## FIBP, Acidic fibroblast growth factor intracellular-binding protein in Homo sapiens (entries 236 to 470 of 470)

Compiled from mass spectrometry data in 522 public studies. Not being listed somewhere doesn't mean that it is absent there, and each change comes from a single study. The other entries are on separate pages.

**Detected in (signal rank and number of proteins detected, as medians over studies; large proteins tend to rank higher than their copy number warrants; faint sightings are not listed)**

- TIG-3 cells  #3700 of 6700 (1 study)
- HCT-15 cells  #3300 of 5400 (1 study)
- OCI-AML3 cells  #3500 of 6000 (1 study)
- ovarian tumor  #3900 of 7300 (3 studies, 3700 to 4200)
- placenta barrier model  #3800 of 7000 (1 study)
- prostate cancer cells  #4400 of 9600 (1 study)
- MM6 cells  #3500 of 5900 (1 study)
- HFFF2 cells (Homo sapiens with Human betaherpesvirus 5)  #3700 of 6800 (1 study)
- MV4-11 cells  #3700 of 6700 (5 studies, 2700 to 4100)
- fibroblasts (Homo sapiens with Murine respirovirus)  #3900 of 7300 (1 study)
- Mast97 cells  #4200 of 8700 (1 study)
- LNCaP cells  #3600 of 6400 (4 studies, 3100 to 4000)
- OVCAR-8 cells  #3700 of 6600 (1 study)
- embryonic stem cells  #3900 of 7200 (5 studies, 2600 to 4900)
- BT40 cells  #3100 of 4600 (1 study)
- Caco-2 cells  #3500 of 5800 (2 studies, 2900 to 4100)
- esophagus  #3500 of 5900 (2 studies, 3400 to 3600)
- pancreatic neuroendocrine neoplasm  #3800 of 7000 (1 study)
- pericytes  #3700 of 6500 (1 study)
- MOLM-13 cells  #4000 of 7600 (2 studies, 3400 to 4600)
- iPS cells  #3900 of 7100 (2 studies, 2900 to 4900)
- LPS141 cells  #3700 of 6600 (1 study)
- CD4+ CAR-T cells  #3300 of 5100 (1 study)
- H460 cells  #3700 of 6500 (1 study)
- MEL202 R625G-DEG cells  #4100 of 7900 (1 study)
- OPM-2 cells  #4200 of 8100 (1 study)
- SK-N-BE(2) cells (Homo sapiens with Human alphaherpesvirus 3)  #3500 of 5600 (1 study)
- pancreatic tumor  #4200 of 8200 (2 studies, 4100 to 4300)
- MCF-7 cells  #4000 of 7300 (12 studies, middle half 3600 to 4200)
- T cells  #3100 of 4400 (1 study)
- AC16 cells  #3700 of 6500 (2 studies, 3100 to 4400)
- Mono-Mac-6 cells  #3600 of 6000 (1 study)
- articular chondrocytes  #4000 of 7200 (1 study)
- jejunal enterocytes  #3700 of 6200 (1 study)
- Huh7 cells  #4100 of 7600 (7 studies, 2800 to 4700)
- kidney tubular epithelial cells  #4500 of 9200 (1 study)
- iPSC-derived neurons  #3900 of 6900 (5 studies, 2100 to 4300)
- differentiated neural progenitor cells  #3600 of 5900 (1 study)
- CD4+ T cells  #4100 of 7700 (2 studies, 3700 to 4500)
- Caco-2 cells (Homo sapiens with Severe acute respiratory syndrome coronavirus 2)  #3700 of 6300 (2 studies, 3400 to 4100)
- naive T cells  #3500 of 5400 (1 study)
- EOL-1 cells  #3600 of 5900 (1 study)
- hTERT RPE-1 cells  #4200 of 7800 (2 studies, 3300 to 5000)
- K562 cells  #4000 of 7000 (9 studies, middle half 3500 to 4300)
- leukemic stem/progenitor cells  #4200 of 7800 (1 study)
- dermal fibroblasts  #3700 of 6200 (4 studies, 3600 to 4400)
- ML-2 cells  #3600 of 5800 (1 study)
- KCNR cells  #4400 of 8700 (1 study)
- HT-29 cells  #4300 of 8300 (4 studies, 3700 to 4600)
- neurons  #3600 of 5800 (1 study)
- HEK293 cells  #4100 of 7500 (21 studies, middle half 3100 to 4300)
- mammary xenograft tumor (Homo sapiens with Mus musculus)  #4300 of 8100 (1 study)
- PNT1A cells  #3500 of 5300 (1 study)
- Panc 10.05 cells  #3500 of 5500 (1 study)
- proximal tubular epithelial cells  #3800 of 6400 (1 study)
- SK-N-BE(2) cells  #3900 of 6600 (2 studies, 3400 to 4400)
- RS4;11 cells  #3700 of 5800 (1 study)
- Ramos cells  #4000 of 6700 (2 studies, 3700 to 4200)
- HEK293 Flp-In cells  #4400 of 8400 (1 study)
- endothelial colony forming cells  #4400 of 8300 (1 study)
- LNCaP AI cells  #4000 of 6700 (1 study)
- K029A cells  #4000 of 6600 (1 study)
- brain organoids (Homo sapiens with Oropouche virus)  #3500 of 5200 (1 study)
- OCI-AML2 cells  #3800 of 6100 (1 study)
- monocyte-derived macrophages  #3700 of 5700 (4 studies, 2900 to 4000)
- enteroids  #3900 of 6300 (1 study)
- KG-1a cells  #3800 of 6000 (1 study)
- HUVEC  #4500 of 8500 (3 studies, 3600 to 5000)
- thoracic aorta  #4000 of 6800 (1 study)
- astrocytes  #3700 of 5600 (1 study)
- A431 cells  #4400 of 8000 (2 studies, 4100 to 4600)
- MCF10A cells  #4200 of 7200 (5 studies, 2800 to 5600)
- lentoid bodies  #4600 of 8700 (1 study)
- SIG-M5 cells  #3800 of 5800 (1 study)
- double-positive cells  #3700 of 5800 (1 study)
- anterior lens capsule  #3600 of 5500 (1 study)
- midbrain organoids  #3900 of 6300 (1 study)
- Calu-3 cells (Homo sapiens with Severe acute respiratory syndrome coronavirus 2)  #4300 of 7400 (3 studies, 4200 to 5000)
- jejunal enteroids  #4100 of 6700 (1 study)
- THP-1 macrophages  #3700 of 5500 (3 studies, 3000 to 3700)
- iPSC-derived cardiomyocytes  #4000 of 6500 (3 studies, 3500 to 4500)
- colorectal tumor  #5000 of 10000 (1 study)
- LGG275 astrocytoma cells  #3600 of 5300 (1 study)
- Flp-In 293 cells  #4400 of 7700 (1 study)
- liver  #3600 of 5100 (7 studies, 2100 to 4500)
- NCI-H929 cells  #4600 of 8500 (1 study)
- EBC-1 cells  #4200 of 7100 (1 study)
- hESC-derived organoids  #4300 of 7200 (1 study)
- HaCaT cells  #4600 of 8400 (3 studies, 3200 to 4700)
- GAMG cells  #4200 of 7000 (2 studies, 4000 to 4400)
- THP-1 cells  #4000 of 6100 (5 studies, 1000 to 4300)
- NCI-H1975 cells  #4500 of 7900 (1 study)
- A549-ACE2 cells  #3800 of 5700 (2 studies, 3500 to 4200)
- BT-474 cells  #4000 of 6100 (3 studies, 2300 to 4300)
- JeKo-1 cells  #3800 of 5500 (1 study)
- A2780 cells  #4400 of 7600 (2 studies, 3600 to 5300)
- pluripotent stem cells  #3800 of 5600 (1 study)
- SD-1 cells  #3900 of 5700 (1 study)
- MDA-MB-231 cells  #4100 of 6500 (12 studies, middle half 3800 to 4500)
- astrocytes (Homo sapiens with Severe acute respiratory syndrome coronavirus 2)  #3800 of 5600 (1 study)
- NCI-H2030 cells  #4100 of 6200 (1 study)
- A549 cells (Homo sapiens with Human adenovirus C serotype 5)  #3900 of 5600 (1 study)
- pericytes (Homo sapiens with Human immunodeficiency virus 1 with Severe acute respiratory syndrome coronavirus 2)  #4200 of 6500 (1 study)
- iPSC-derived midbrain progenitor cells  #4200 of 6700 (1 study)
- myocardium  #4000 of 6000 (1 study)
- organotypic epidermis  #4200 of 6700 (1 study)
- testis  #3900 of 5700 (1 study)
- colon goblet cells  #4300 of 6800 (1 study)
- GP2d cells  #4100 of 6200 (1 study)
- DU145 cells  #4100 of 6200 (2 studies)
- brain endothelial cells  #4800 of 8500 (1 study)
- SW1990 cells  #4400 of 7000 (1 study)
- HepG2 cells  #4600 of 7800 (11 studies, middle half 3700 to 4800)
- HMC3 cells  #4700 of 8100 (2 studies, 4100 to 5300)
- A549-ACE2 cells (Homo sapiens with Severe acute respiratory syndrome coronavirus 2)  #4100 of 6300 (1 study)
- WM239A cells  #4400 of 7200 (1 study)
- jejunal mucosa  #4200 of 6400 (1 study)
- PANC-1 cells  #4800 of 8500 (2 studies, 4600 to 5000)
- vertebra  #4000 of 5700 (1 study)
- iPSC-derived endothelial cells  #4300 of 6700 (1 study)
- SKM-1 cells  #4100 of 6000 (1 study)
- pericytes (Homo sapiens with Severe acute respiratory syndrome coronavirus 2)  #4300 of 6500 (1 study)
- kidney endothelial cells  #4900 of 8500 (1 study)
- EGI-1 cells  #4000 of 5800 (1 study)
- melanoma  #4600 of 7400 (2 studies, 4400 to 4700)
- MEG-01 cells  #4500 of 7300 (2 studies, 4500 to 4600)
- MIA PaCa-2 cells  #4400 of 6900 (4 studies, 3500 to 4800)
- SET-2 cells  #4100 of 5900 (1 study)
- iPSC-derived macrophages  #4600 of 7200 (2 studies, 3400 to 5700)
- AsPC-1 cells  #4400 of 6700 (1 study)
- PSN1 cells  #5100 of 8900 (1 study)
- liver metastasis  #4500 of 7000 (1 study)
- Calu-3 cells  #4700 of 7400 (2 studies, 4400 to 4900)
- NCI-H1568 cells  #4600 of 7200 (1 study)
- BT-549 cells  #4700 of 7200 (2 studies, 4400 to 5000)
- iPSC-derived retinal pigment epithelium  #4800 of 7600 (1 study)
- HFFF-TERT fibroblasts (Homo sapiens with Human betaherpesvirus 5)  #4600 of 7000 (2 studies, 3900 to 5300)
- aortic endothelial cells  #5100 of 8600 (1 study)
- SK-MEL-2 cells  #4500 of 6600 (1 study)
- lung endothelial cells  #5100 of 8500 (1 study)
- LP-1 cells  #5000 of 8100 (1 study)
- cardiac endothelial cells  #5100 of 8400 (1 study)
- transplanted colon organoids  #4600 of 6700 (1 study)
- liver endothelial cells  #5200 of 8400 (1 study)
- MFM223 and MDA-MB-231 cells  #4700 of 6900 (1 study)
- blood outgrowth endothelial cells  #5300 of 8300 (1 study)
- BT-20 cells  #5200 of 8100 (1 study)
- colon organoids  #5000 of 7500 (1 study)
- cholangiocytes  #5000 of 7500 (1 study)
- KBM-7 cells  #5100 of 7500 (1 study)

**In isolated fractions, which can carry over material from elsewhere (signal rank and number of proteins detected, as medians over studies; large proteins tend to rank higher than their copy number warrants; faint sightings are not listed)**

- SUP-B15 cells, cell surface  #600 of 2300 (1 study)
- REH cells, cell surface  #660 of 2300 (1 study)
- LAPC-4 cells, extracellular vesicles  #1100 of 5600 (1 study)
- NGP cells, plasma membrane  #1100 of 5500 (1 study)
- IMR-5 cells, plasma membrane  #1000 of 4500 (1 study)
- cerebral cortex, synaptoneurosomes  #1200 of 5400 (1 study)
- Kelly cells, plasma membrane  #980 of 3400 (1 study)
- neuroblastoma xenograft, plasma membrane  #1200 of 4400 (1 study)
- NB-EBC1 cells, plasma membrane  #1400 of 5000 (1 study)
- A549 cells, early endosomes (Homo sapiens with Influenza A virus)  #1800 of 7400 (1 study)
- A549 cells, late endosomes (Homo sapiens with Influenza A virus)  #2200 of 7200 (1 study)

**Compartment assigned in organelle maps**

- nucleosol  HCC827 cells, NCI-H322 cells
- plasma membrane (UniProt gives nucleus and endomembrane system)  HEK293 cells, SGBS preadipocytes
- nucleus  NCI-H1975 cells

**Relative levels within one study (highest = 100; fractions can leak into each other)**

- T47D cells 100, HCC1419 cells 74, MCF7 cells 74, SUM149PT cells 74, down to BT-20 cells 55
- RKO cells 100, induced pluripotent stem cells 63, HT-29 cells 39
- SUP-B15 cells cell surface 100, REH cells cell surface 91, TOM-1 cells cell surface 60, SEM cells cell surface 59, down to KOPN-8 cells cell surface 14
- Jurkat cells 100, SK-N-AS cells 68, HEK293T cells 58, CAL-33 cells 42
- Hep3B cells 100, HLF cells 97, PLC/PRF/5 cells 87, HLE cells 87, down to SNU-182 cells 39
- SK-MEL-147 cells 100, BLM cells 94, LPS141 cells 86, MCF7 cells 85, down to K562 cells 37
- Hep3B cells 100, HLF cells 97, PLC/PRF/5 cells 87, HLE cells 87, down to PH5CH-LTm cells 37
- fractions of HEK293T cells: microsomes 100, whole 99, REEP5-positive ER membrane vesicles 57

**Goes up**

- human 22Rv1 prostate cancer cells vs human RWPE-1 benign prostate epithelial cells; 22Rv1 prostate cancer cells vs benign RWPE-1 cells, both in MEM: 2.7-fold (n=3)
- human 22Rv1 prostate cancer cells expressing CRISPRi; PTGES3 CRISPRi knockdown vs control sgRNA: 2.4-fold (n=3)
- human cerebral organoids derived from stem cells; day 25 vs day 0 of differentiation: 1.3-fold (n=4)
- human cerebral organoids derived from stem cells; day 43 vs day 0 of differentiation: 1.5-fold (n=4)
- human cerebral organoids derived from stem cells; day 70 vs day 0 of differentiation: 1.8-fold (n=4)
- human cerebral organoids derived from stem cells; day 120 vs day 0 of differentiation: 1.7-fold (n=4)
- 10-week cortical organoids differentiated from human induced pluripotent stem cells vs human induced pluripotent stem cells (UCLiOO017-A-1 line); cortical organoids (IDMA medium) vs undifferentiated iPSCs: 1.9-fold (n=3)
- 10-week cortical organoids differentiated from human induced pluripotent stem cells vs human induced pluripotent stem cells (UCLiOO017-A-1 line); cortical organoids (BrainPhys medium) vs undifferentiated iPSCs: 1.6-fold (n=3)
- human iPSC-derived cells carrying doxycycline-inducible NGN2, cultured feeder-free; day 14 of neuronal induction vs undifferentiated iPSCs: 1.7-fold (n=3)
- human KOLF2.1J iPSCs differentiated into neurons in culture; day 14 of neuronal differentiation vs undifferentiated iPSCs: 1.6-fold (n=5)
- human KOLF2.1J iPSCs differentiated into neurons in culture; day 21 of neuronal differentiation vs undifferentiated iPSCs: 1.5-fold (n=5)
- human KOLF2.1J iPSCs differentiated into neurons in culture; day 28 of neuronal differentiation vs undifferentiated iPSCs: 1.7-fold (n=5)
- human K029A melanoma cells; chronic BRAF-inhibitor resistant vs parental, both DMSO-treated: 1.6-fold (n=3)
- human LUHMES cells differentiated towards neurons in culture; day 15 of differentiation vs day 0, wild type: 2.1-fold (n=3)
- human SH-SY5Y neuroblastoma cells; differentiated vs undifferentiated, wild type: 2.4-fold (n=3)

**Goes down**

- human A375 melanoma cells; gemcitabine (20 nM, 24 h) vs untreated: 1.6-fold (n=3)
- human A375 melanoma cells; CR-1-31-B (10 nM, 36 h) vs DMSO: 1.8-fold (n=4)
- BRAF-inhibitor-resistant human A375R melanoma cells selected with PLX4032 vs human A375 melanoma cells; BRAF-inhibitor-resistant A375R vs parental A375, both DMSO-treated: 1.5-fold (n=4)
- primary B cells isolated from human peripheral blood and cultured; EBV infection (2 days) vs uninfected: 1.3-fold (n=3)
- primary B cells isolated from human peripheral blood and cultured; EBV infection (4 days) vs uninfected: 1.4-fold (n=3)
- primary B cells isolated from human peripheral blood and cultured; EBV infection (7 days) vs uninfected: 1.6-fold (n=3)
- primary B cells isolated from human peripheral blood and cultured; EBV infection (14 days) vs uninfected: 1.6-fold (n=3)
- primary B cells isolated from human peripheral blood and cultured; EBV infection (28 days) vs uninfected: 1.7-fold (n=3)
- human HCCLM3 hepatocellular carcinoma cells; TGFB1 (10 ng/mL, 48 h) vs untreated: 1.6-fold (n=3)
- human HCT116 cells; indisulam (24 h) vs DMSO: 1.8-fold (n=6)
- induced hepatocytes differentiated from human iPSCs in culture vs human induced pluripotent stem cells; induced hepatocytes vs iPSCs, both control: 2-fold (n=5)
- H9 human embryonic stem cells differentiating into induced neurons by NGN2 induction; day 1 vs day 0 of neuronal differentiation: 1.7-fold (n=2)
- H9 human embryonic stem cells differentiating into induced neurons by NGN2 induction; day 8 vs day 0 of neuronal differentiation: 1.4-fold (n=2)
- human Ff-I01 iPSCs differentiated into hepatocyte-like cells in 2D culture; day 4 of differentiation vs day 0 iPSCs: 2.2-fold (n=2)
- human Ff-I01 iPSCs differentiated into hepatocyte-like cells in 2D culture; day 7 of differentiation vs day 0 iPSCs: 1.8-fold (n=3)
- human Ff-I01 iPSCs differentiated into hepatocyte-like cells in 2D culture; day 9 of differentiation vs day 0 iPSCs: 1.7-fold (n=3)
- human Ff-I01 iPSCs differentiated into hepatocyte-like cells in 2D culture; day 11 of differentiation vs day 0 iPSCs: 1.6-fold (n=3)
- human Ff-I01 iPSCs differentiated into hepatocyte-like cells in 2D culture; day 17 of differentiation vs day 0 iPSCs: 1.7-fold (n=2)
- human JeKo-1 mantle cell lymphoma cells with CRISPR activation; CTL019 CAR-T cells (3 days) vs no CAR-T cells, non-targeting control: 1.6-fold (n=3)
- immortalized human KM155C25 skeletal muscle satellite cells; differentiation day 4 (96 h) vs proliferating myoblasts (day -1): 1.3-fold (n=3)
- human LNCaP cells; compound T (48 h) vs DMSO: 2.1-fold (n=3)
- human MCF7 breast cancer cells; tamoxifen-resistant (TAMR) vs parental, both serum-starved and unstimulated: 1.8-fold (n=3)
- human MDA-MB-231 breast cancer cells; palbociclib (7 days) vs DMSO, in serum-containing medium: 1.5-fold (n=2)
- human MDA-MB-231 breast cancer cells; palbociclib (7 days) vs DMSO, serum-free medium for the last 24 h: 1.3-fold (n=3)
- primary human myotubes differentiated in culture from skeletal muscle myoblasts in serum-free medium; IGF1 supplementation vs none, day 8 of differentiation: 2.2-fold (n=4)
- human PaTu-8902 pancreatic cancer cells; 5 uM brequinar (7 days) vs DMSO: 1.3-fold (n=3)
- human PC-3 prostate cancer cells; long-term zinc treatment vs untreated: 1.7-fold (n=3)
- human SH-SY5Y neuroblastoma cells; differentiation for 10 days vs undifferentiated, wild type: 1.5-fold (n=3)
- undifferentiated human THP-1 monocytic cells; 20 nm ammonium gold nanoparticles (15 µg/mL, 24 h) vs untreated: 1.5-fold (n=3)
- human U251 glioblastoma cells under continuous temozolomide treatment; temozolomide for 6 days vs untreated: 1.7-fold (n=5)
- human U251 glioblastoma cells under continuous temozolomide treatment; temozolomide for 10 days vs untreated: 1.5-fold (n=5)
- tissue-engineered human veins; reconditioning with whole blood vs decellularized: 1.5-fold (n=15)

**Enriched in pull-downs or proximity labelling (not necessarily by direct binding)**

- streptavidin pull-downs from human Flp-In T-REx HEK293 cells expressing BirA* fusion proteins, treated with tetracycline and biotin; EPHB6-BirA*-FLAG pull-down vs YFP-BirA*-FLAG control: 6-fold (n=3)
- native mononucleosome chromatin immunoprecipitates from human HEK293T cells; VPS72 antibody IP vs GFP antibody IP: 9.7-fold (n=2)

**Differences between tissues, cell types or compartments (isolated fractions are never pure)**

- extracellular vesicles isolated by density gradient from postmortem brain tissue of individuals with Alzheimer's disease; density fraction 4 (endo-lysosomal-enriched EVs) vs fraction 1 (plasma membrane-enriched EVs): 2.4-fold higher (n=8)
- extracellular vesicles isolated by density gradient from postmortem brain tissue of individuals with Alzheimer's disease; density fraction 8 vs fraction 1: 2.1-fold higher (n=5)
- Homo sapiens CD4+ T cells; nucleus vs cytosol, resting cells: 3.3-fold lower (n=3)
- Homo sapiens CD4+ T cells; membrane/organelle fraction vs cytosol, resting cells: 1.9-fold lower (n=3)
- Homo sapiens; HT-29 cells vs iPSCs: 1.6-fold lower (n=3)
- Homo sapiens iPSC-derived cortical neurons; neurites vs somata, wild-type ZNF804A: 2.3-fold higher (n=5)
- extracellular vesicles from conditioned medium of human Jurkat cells; 100,000 g pellet vs 10,000 g pellet: 2.1-fold higher (n=3)
- Homo sapiens; RKO cells vs iPSCs: 1.6-fold higher (n=3)
- human SW480 colorectal cancer cells; small extracellular vesicles vs cell lysate: 4.3-fold higher (n=3)
- human SW480 colorectal cancer cells; large extracellular vesicles vs cell lysate: 4.2-fold higher (n=3)
- human SW480 colorectal cancer cells; small membrane-bound remnants vs cell lysate: 2.3-fold higher (n=3)
- human SW620 colorectal cancer cells; small extracellular vesicles vs cell lysate: 4.1-fold higher (n=3)
- human SW620 colorectal cancer cells; large extracellular vesicles vs cell lysate: 4.2-fold higher (n=3)
- human SW620 colorectal cancer cells; small membrane-bound remnants vs cell lysate: 2.6-fold higher (n=3)